== Os06g0134800 – Glycine cleavage T protein-like in Oryza sativa ==

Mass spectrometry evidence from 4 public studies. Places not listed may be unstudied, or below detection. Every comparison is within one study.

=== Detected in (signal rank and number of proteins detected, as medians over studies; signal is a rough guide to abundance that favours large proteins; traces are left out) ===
seed [#920 of 6000 (1 study)]
seedling [#2200 of 4200 (1 study)]
leaf [#3600 of 7800 (3 studies, 3400 to 3700)]

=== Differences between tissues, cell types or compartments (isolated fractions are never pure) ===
seed vs leaf — Oryza sativa — 6× higher (n=3)